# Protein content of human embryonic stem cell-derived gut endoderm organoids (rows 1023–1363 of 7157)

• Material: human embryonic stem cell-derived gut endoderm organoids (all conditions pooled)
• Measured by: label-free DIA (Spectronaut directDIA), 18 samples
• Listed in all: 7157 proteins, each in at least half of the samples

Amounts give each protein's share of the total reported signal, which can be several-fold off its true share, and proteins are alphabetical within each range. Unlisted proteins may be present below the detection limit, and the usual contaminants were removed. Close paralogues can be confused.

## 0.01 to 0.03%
• ACY1 (Aminoacylase-1)
• AIFM1 (Apoptosis-inducing factor 1, mitochondrial)
• AK4 (Adenylate kinase 4, mitochondrial)
• ALDH16A1 (Aldehyde dehydrogenase family 16 member A1)
• ANXA11 (Annexin A11)
• ANXA3 (Annexin A3)
• AP1B1 (AP-1 complex subunit beta-1)
• AP3B1 (AP-3 complex subunit beta-1)
• APEH (Acylamino-acid-releasing enzyme)
• ARHGAP1 (Rho GTPase-activating protein 1)
• ASNS (Asparagine synthetase [glutamine-hydrolyzing])
• ATP13A1 (Endoplasmic reticulum transmembrane helix translocase)
• ATP1B3 (Sodium/potassium-transporting ATPase subunit beta-3)
• ATP5PO (ATP synthase peripheral stalk subunit OSCP, mitochondrial)
• BRD3 (Bromodomain-containing protein 3)
• CAB39L (Calcium-binding protein 39-like)
• CALM1/CALM2/CALM3 (Calmodulin-1)
• CARS1 (Cysteine--tRNA ligase, cytoplasmic)
• CBX1 (Chromobox protein homolog 1)
• CD2AP (CD2-associated protein)
• CDC5L (Cell division cycle 5-like protein)
• CHAMP1 (Chromosome alignment-maintaining phosphoprotein 1)
• CHP1 (Calcineurin B homologous protein 1)
• CLUH (Isoform of O75153, Clustered mitochondria protein homolog)
• CMPK1 (UMP-CMP kinase)
• CNPY3 (Protein canopy homolog 3)
• COLEC12 (Collectin-12)
• COPG2 (Coatomer subunit gamma-2)
• COPS4 (COP9 signalosome complex subunit 4)
• COPS8 (COP9 signalosome complex subunit 8)
• CORO1B (Coronin-1B)
• CPSF3 (Cleavage and polyadenylation specificity factor subunit 3)
• CPSF7 (Cleavage and polyadenylation specificity factor subunit 7)
• CSTF2 (Cleavage stimulation factor subunit 2)
• CTNNBL1 (Beta-catenin-like protein 1)
• CTSZ (Cathepsin Z)
• CYCS (Cytochrome c)
• CYFIP1 (Cytoplasmic FMR1-interacting protein 1)
• DCTN1 (Dynactin subunit 1)
• DDX19A (ATP-dependent RNA helicase DDX19A)
• DDX20 (Probable ATP-dependent RNA helicase DDX20)
• DDX23 (Probable ATP-dependent RNA helicase DDX23)
• DNAJA1 (DnaJ homolog subfamily A member 1)
• DNAJC9 (DnaJ homolog subfamily C member 9)
• DNASE2 (Deoxyribonuclease-2-alpha)
• DNM2 (Dynamin-2)
• DRG1 (Developmentally-regulated GTP-binding protein 1)
• DYNC1LI2 (Cytoplasmic dynein 1 light intermediate chain 2)
• ECPAS (Proteasome adapter and scaffold protein ECM29)
• EFL1 (Elongation factor-like GTPase 1)
• EML4 (Echinoderm microtubule-associated protein-like 4)
• ENSG00000284292 (Actin-related protein 2/3 complex subunit 1A)
• ERO1A (ERO1-like protein alpha)
• FKBP2 (Peptidyl-prolyl cis-trans isomerase FKBP2)
• FLRT3 (Leucine-rich repeat transmembrane protein FLRT3)
• FXR1 (RNA-binding protein FXR1)
• GATD3 (Glutamine amidotransferase-like class 1 domain-containing protein 3, mitochondrial)
• GEMIN5 (Gem-associated protein 5)
• GLB1 (Beta-galactosidase)
• GLG1 (Golgi apparatus protein 1)
• GNS (N-acetylglucosamine-6-sulfatase)
• GOT1 (Aspartate aminotransferase, cytoplasmic)
• GRSF1 (G-rich sequence factor 1)
• GYS1 (Glycogen [starch] synthase, muscle)
• HACD3 (Very-long-chain (3R)-3-hydroxyacyl-CoA dehydratase 3)
• HSPG2 (Basement membrane-specific heparan sulfate proteoglycan core protein)
• IARS2 (Isoleucine--tRNA ligase, mitochondrial)
• IK (Protein Red)
• IMPA1 (Inositol monophosphatase 1)
• IREB2 (Iron-responsive element-binding protein 2)
• IRGQ (Immunity-related GTPase family Q protein)
• KIF21A (Kinesin-like protein KIF21A)
• KIF2A (Kinesin-like protein KIF2A)
• LAP3 (Cytosol aminopeptidase)
• LBR (Delta(14)-sterol reductase LBR)
• LEO1 (RNA polymerase-associated protein LEO1)
• LETM1 (Mitochondrial proton/calcium exchanger protein)
• LRBA (Lipopolysaccharide-responsive and beige-like anchor protein)
• LRPAP1 (Alpha-2-macroglobulin receptor-associated protein)
• LSM4 (U6 snRNA-associated Sm-like protein LSm4)
• MAGT1 (Dolichyl-diphosphooligosaccharide--protein glycosyltransferase subunit MAGT1)
• MAN2B1 (Lysosomal alpha-mannosidase)
• MAP1B (Microtubule-associated protein 1B)
• MCRIP1 (Mapk-regulated corepressor-interacting protein 1)
• MDK (Midkine)
• MDN1 (Midasin)
• ME2 (NAD-dependent malic enzyme, mitochondrial)
• MRE11 (Double-strand break repair protein MRE11)
• MRPL48 (Large ribosomal subunit protein mL48)
• MRPS23 (Small ribosomal subunit protein mS23)
• MT-CO2 (Cytochrome c oxidase subunit 2)
• MYEF2 (Isoform of Q9P2K5, Myelin expression factor 2)
• MYL4 (Myosin light chain 4)
• MYL6 (Myosin light polypeptide 6)
• NAA50 (N-alpha-acetyltransferase 50)
• NACC1 (Nucleus accumbens-associated protein 1)
• NAGK (N-acetyl-D-glucosamine kinase)
• NDUFV1 (NADH dehydrogenase [ubiquinone] flavoprotein 1, mitochondrial)
• NLN (Neurolysin, mitochondrial)
• NSF (Vesicle-fusing ATPase)
• NUP155 (Nuclear pore complex protein Nup155)
• NUP210 (Nuclear pore membrane glycoprotein 210)
• NUP214 (Nuclear pore complex protein Nup214)
• NUP98 (Nuclear pore complex protein Nup98-Nup96)
• OGT (UDP-N-acetylglucosamine--peptide N-acetylglucosaminyltransferase 110 kDa subunit)
• PALS2 (Protein PALS2)
• PBXIP1 (Pre-B-cell leukemia transcription factor-interacting protein 1)
• PFDN6 (Prefoldin subunit 6)
• PGLS (6-phosphogluconolactonase)
• PGP (Glycerol-3-phosphate phosphatase)
• PHPT1 (14 kDa phosphohistidine phosphatase)
• PKM (Isoform of P14618, Pyruvate kinase)
• POLDIP3 (Polymerase delta-interacting protein 3)
• POLR2A (DNA-directed RNA polymerase II subunit RPB1)
• POLR2B (DNA-directed RNA polymerase II subunit RPB2)
• PRCC (Proline-rich protein PRCC)
• PREP (Prolyl endopeptidase)
• PRKRA (Interferon-inducible double-stranded RNA-dependent protein kinase activator A)
• PRPF31 (U4/U6 small nuclear ribonucleoprotein Prp31)
• PRPF6 (Pre-mRNA-processing factor 6)
• PRXL2A (Peroxiredoxin-like 2A)
• PSMA1 (Proteasome subunit alpha type-1)
• PSMA2 (Proteasome subunit alpha type-2)
• PSMA4 (Isoform of P25789, Proteasome subunit alpha type-4)
• PSMD12 (26S proteasome non-ATPase regulatory subunit 12)
• PTBP3 (Polypyrimidine tract-binding protein 3)
• PTK2 (Focal adhesion kinase 1)
• PTK7 (Inactive tyrosine-protein kinase 7)
• PTPN11 (Tyrosine-protein phosphatase non-receptor type 11)
• PTPN13 (Tyrosine-protein phosphatase non-receptor type 13)
• PYM1 (Partner of Y14 and mago)
• RAB10 (Ras-related protein Rab-10)
• RAB5C (Ras-related protein Rab-5C)
• RANBP2 (E3 SUMO-protein ligase RanBP2)
• RANBP3 (Ran-binding protein 3)
• RBM8A (RNA-binding protein 8A)
• RCN1 (Reticulocalbin-1)
• RPS6KA1 (Ribosomal protein S6 kinase alpha-1)
• RRP12 (RRP12-like protein)
• S100A11 (Protein S100-A11)
• SACM1L (Phosphatidylinositol-3-phosphatase SAC1)
• SAFB2 (Scaffold attachment factor B2)
• SCAF8 (SR-related and CTD-associated factor 8)
• SEC11A (Signal peptidase complex catalytic subunit SEC11A)
• SFRP1 (Secreted frizzled-related protein 1)
• SLC25A24 (Mitochondrial adenyl nucleotide antiporter SLC25A24)
• SLC2A1 (Solute carrier family 2, facilitated glucose transporter member 1)
• SMARCE1 (SWI/SNF-related matrix-associated actin-dependent regulator of chromatin subfamily E member 1)
• SMC3 (Structural maintenance of chromosomes protein 3)
• SMCHD1 (Structural maintenance of chromosomes flexible hinge domain-containing protein 1)
• SNAP23 (Synaptosomal-associated protein 23)
• SNX2 (Sorting nexin-2)
• SRP54 (Signal recognition particle subunit SRP54)
• SRSF10 (Serine/arginine-rich splicing factor 10)
• SSBP3 (Single-stranded DNA-binding protein 3)
• STAU1 (Double-stranded RNA-binding protein Staufen homolog 1)
• STRAP (Serine-threonine kinase receptor-associated protein)
• STUB1 (E3 ubiquitin-protein ligase CHIP)
• SUPT5H (Transcription elongation factor SPT5)
• SUPT6H (Transcription elongation factor SPT6)
• TCEA1 (Transcription elongation factor A protein 1)
• TEX10 (Testis-expressed protein 10)
• THOC3 (THO complex subunit 3)
• TIMM44 (Mitochondrial import inner membrane translocase subunit TIM44)
• TLN2 (Talin-2)
• TMEM165 (Putative divalent cation/proton antiporter TMEM165)
• TNPO3 (Transportin-3)
• TOP2A (DNA topoisomerase 2-alpha)
• TRA2A (Transformer-2 protein homolog alpha)
• TRMT112 (Multifunctional methyltransferase subunit TRM112-like protein)
• TST (Thiosulfate sulfurtransferase)
• TUBB8 (Tubulin beta-8 chain)
• U2SURP (U2 snRNP-associated SURP motif-containing protein)
• UBE2K (Ubiquitin-conjugating enzyme E2 K)
• UBL4A (Ubiquitin-like protein 4A)
• UGGT1 (UDP-glucose:glycoprotein glucosyltransferase 1)
• UGP2 (UTP--glucose-1-phosphate uridylyltransferase)
• UQCRC1 (Cytochrome b-c1 complex subunit 1, mitochondrial)
• UQCRFS1 (Cytochrome b-c1 complex subunit Rieske, mitochondrial)
• UQCRH (Cytochrome b-c1 complex subunit 6, mitochondrial)
• USP7 (Ubiquitin carboxyl-terminal hydrolase 7)
• WDR18 (WD repeat-containing protein 18)
• WDR5 (WD repeat-containing protein 5)
• XPO7 (Exportin-7)
• YBX3 (Y-box-binding protein 3)
• ZNF624 (Zinc finger protein 624)
• ZNF638 (Zinc finger protein 638)

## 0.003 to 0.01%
• ACADSB (Short/branched chain specific acyl-CoA dehydrogenase, mitochondrial)
• ACO1 (Cytoplasmic aconitate hydratase)
• AGRN (Agrin)
• AKR7A2 (Aflatoxin B1 aldehyde reductase member 2)
• ARID2 (AT-rich interactive domain-containing protein 2)
• ARID3A (AT-rich interactive domain-containing protein 3A)
• ASS1 (Argininosuccinate synthase)
• ATP5F1D (ATP synthase F(1) complex subunit delta, mitochondrial)
• ATP5IF1 (ATPase inhibitor, mitochondrial)
• ATP5MJ (ATP synthase F(0) complex subunit j, mitochondrial)
• ATP6V0D1 (V-type proton ATPase subunit d 1)
• ATP6V1A (V-type proton ATPase catalytic subunit A)
• BCCIP (BRCA2 and CDKN1A-interacting protein)
• CAMK2D (Calcium/calmodulin-dependent protein kinase type II subunit delta)
• CD2BP2 (CD2 antigen cytoplasmic tail-binding protein 2)
• CEP290 (Centrosomal protein of 290 kDa)
• CIRBP (Cold-inducible RNA-binding protein)
• CLASP1 (CLIP-associating protein 1)
• CLINT1 (Clathrin interactor 1)
• CNPY2 (Protein canopy homolog 2)
• COL4A1 (Collagen alpha-1(IV) chain)
• COX6B1 (Cytochrome c oxidase subunit 6B1)
• CRTAP (Cartilage-associated protein)
• CSDE1 (Cold shock domain-containing protein E1)
• CYB5A (Cytochrome b5)
• CYP51A1 (Lanosterol 14-alpha demethylase)
• CZIB (CXXC motif containing zinc binding protein)
• DAG1 (Dystroglycan 1)
• DDX24 (ATP-dependent RNA helicase DDX24)
• DIAPH1 (Protein diaphanous homolog 1)
• DLAT (Dihydrolipoyllysine-residue acetyltransferase component of pyruvate dehydrogenase complex, mitochondrial)
• DOCK7 (Dedicator of cytokinesis protein 7)
• DYNC1LI1 (Cytoplasmic dynein 1 light intermediate chain 1)
• EBNA1BP2 (Probable rRNA-processing protein EBP2)
• EDC4 (Enhancer of mRNA-decapping protein 4)
• EFHD2 (EF-hand domain-containing protein D2)
• EIF3K (Eukaryotic translation initiation factor 3 subunit K)
• ELOB (Elongin-B)
• EPB41L3 (Band 4.1-like protein 3)
• EPHB2 (Ephrin type-B receptor 2)
• EXOC4 (Exocyst complex component 4)
• FAF2 (FAS-associated factor 2)
• FAM162A (Protein FAM162A)
• FARP1 (FERM, ARHGEF and pleckstrin domain-containing protein 1)
• FLOT1 (Flotillin-1)
• GFUS (GDP-L-fucose synthase)
• GLUL (Glutamine synthetase)
• GMPPB (Mannose-1-phosphate guanylyltransferase catalytic subunit beta)
• GNL2 (Nucleolar GTP-binding protein 2)
• GNL3 (Guanine nucleotide-binding protein-like 3)
• GRHPR (Glyoxylate reductase/hydroxypyruvate reductase)
• GSR (Glutathione reductase, mitochondrial)
• GTF2F2 (General transcription factor IIF subunit 2)
• GTF3C3 (General transcription factor 3C polypeptide 3)
• GTF3C5 (General transcription factor 3C polypeptide 5)
• HDHD2 (Haloacid dehalogenase-like hydrolase domain-containing protein 2)
• HLA-C (HLA class I histocompatibility antigen, C alpha chain)
• HMG20A (High mobility group protein 20A)
• HP1BP3 (Heterochromatin protein 1-binding protein 3)
• HSD17B10 (3-hydroxyacyl-CoA dehydrogenase type-2)
• HTATSF1 (17S U2 SnRNP complex component HTATSF1)
• IGF2BP2 (Insulin-like growth factor 2 mRNA-binding protein 2)
• ILKAP (Integrin-linked kinase-associated serine/threonine phosphatase 2C)
• IPO9 (Importin-9)
• KPNA4 (Importin subunit alpha-3)
• LARP1 (La-related protein 1)
• LAS1L (Ribosomal biogenesis protein LAS1L)
• LASP1 (LIM and SH3 domain protein 1)
• LCLAT1 (Lysocardiolipin acyltransferase 1)
• LEFTY2 (Left-right determination factor 2)
• LLGL1 (Lethal(2) giant larvae protein homolog 1)
• LPP (Lipoma-preferred partner)
• MAGED2 (Melanoma-associated antigen D2)
• MAP2K3 (Dual specificity mitogen-activated protein kinase kinase 3)
• MAP2K4 (Dual specificity mitogen-activated protein kinase kinase 4)
• MAP4K4 (Mitogen-activated protein kinase kinase kinase kinase 4)
• MARS1 (Methionine--tRNA ligase, cytoplasmic)
• MCMBP (Mini-chromosome maintenance complex-binding protein)
• MLEC (Malectin)
• MOB1B/MOB1A (MOB kinase activator 1B)
• MRPL15 (Large ribosomal subunit protein uL15m)
• MRPL58 (Large ribosomal subunit protein mL62)
• MTA2 (Metastasis-associated protein MTA2)
• MTAP (S-methyl-5'-thioadenosine phosphorylase)
• NAE1 (NEDD8-activating enzyme E1 regulatory subunit)
• NAT10 (RNA cytidine acetyltransferase)
• NCSTN (Nicastrin)
• NDUFA4 (Cytochrome c oxidase subunit NDUFA4)
• NDUFA8 (NADH dehydrogenase [ubiquinone] 1 alpha subcomplex subunit 8)
• NOMO3/NOMO2 (BOS complex subunit NOMO3)
• NOP16 (Nucleolar protein 16)
• NRDC (Nardilysin)
• NSMCE3 (Non-structural maintenance of chromosomes element 3 homolog)
• NUDT11 (Diphosphoinositol polyphosphate phosphohydrolase 3-beta)
• P4HA1 (Prolyl 4-hydroxylase subunit alpha-1)
• PAPOLA (Poly(A) polymerase alpha)
• PBRM1 (Protein polybromo-1)
• PCM1 (Isoform of Q15154, PCM1_C domain-containing protein)
• PCYOX1 (Prenylcysteine oxidase 1)
• PEBP1 (Phosphatidylethanolamine-binding protein 1)
• PGM2L1 (Glucose 1,6-bisphosphate synthase)
• PHAX (Phosphorylated adapter RNA export protein)
• PLCB3 (1-phosphatidylinositol 4,5-bisphosphate phosphodiesterase beta-3)
• PLCG1 (1-phosphatidylinositol 4,5-bisphosphate phosphodiesterase gamma-1)
• POFUT1 (GDP-fucose protein O-fucosyltransferase 1)
• POLA1 (DNA polymerase alpha catalytic subunit)
• POLR2I (DNA-directed RNA polymerase II subunit RPB9)
• POTEJ (POTE ankyrin domain family member J)
• PPID (Peptidyl-prolyl cis-trans isomerase D)
• PPM1G (Protein phosphatase 1G)
• PPP1R10 (Serine/threonine-protein phosphatase 1 regulatory subunit 10)
• PPP3CA (Protein phosphatase 3 catalytic subunit alpha)
• PPT1 (Palmitoyl-protein thioesterase 1)
• PRPF4 (U4/U6 small nuclear ribonucleoprotein Prp4)
• PSME3 (Proteasome activator complex subunit 3)
• PUM1 (Pumilio homolog 1)
• QDPR (Dihydropteridine reductase)
• RAC1 (Ras-related C3 botulinum toxin substrate 1)
• RAP1GDS1 (Rap1 GTPase-GDP dissociation stimulator 1)
• RBM15 (RNA-binding protein 15)
• RBM26 (RNA-binding protein 26)
• RNPEP (Aminopeptidase B)
• RPS5 (Small ribosomal subunit protein uS7)
• SAP130 (Histone deacetylase complex subunit SAP130)
• SART1 (U4/U6.U5 tri-snRNP-associated protein 1)
• SART3 (Spliceosome associated factor 3, U4/U6 recycling protein)
• SEC22B (Vesicle-trafficking protein SEC22b)
• SEC61A1 (Protein transport protein Sec61 subunit alpha isoform 1)
• SLC25A10 (Isoform of Q9UBX3, Mitochondrial dicarboxylate carrier)
• SMARCA5 (SWI/SNF-related matrix-associated actin-dependent regulator of chromatin subfamily A member 5)
• SMS (Spermine synthase)
• SNRPA (U1 small nuclear ribonucleoprotein A)
• SUB1 (Activated RNA polymerase II transcriptional coactivator p15)
• SUMF2 (Inactive C-alpha-formylglycine-generating enzyme 2)
• TAGLN (Transgelin)
• THOC2 (THO complex subunit 2)
• TIAL1 (Nucleolysin TIAR)
• TKFC (Triokinase/FMN cyclase)
• TMEM43 (Transmembrane protein 43)
• TUBG1 (Tubulin gamma-1 chain)
• TWF2 (Twinfilin-2)
• UBLCP1 (Ubiquitin-like domain-containing CTD phosphatase 1)
• UMPS (Uridine 5'-monophosphate synthase)
• UROD (Uroporphyrinogen decarboxylase)
• VPS35 (Vacuolar protein sorting-associated protein 35)
• VPS4A (Vacuolar protein sorting-associated protein 4A)
• VWF (von Willebrand factor)
• WBP11 (WW domain-binding protein 11)
• WDR77 (Methylosome protein WDR77)
• WDR82 (WD repeat-containing protein 82)
• XPO5 (Exportin-5)
• XRCC1 (DNA repair protein XRCC1)
• ZC3HC1 (Zinc finger C3HC-type protein 1)
• ZNF326 (DBIRD complex subunit ZNF326)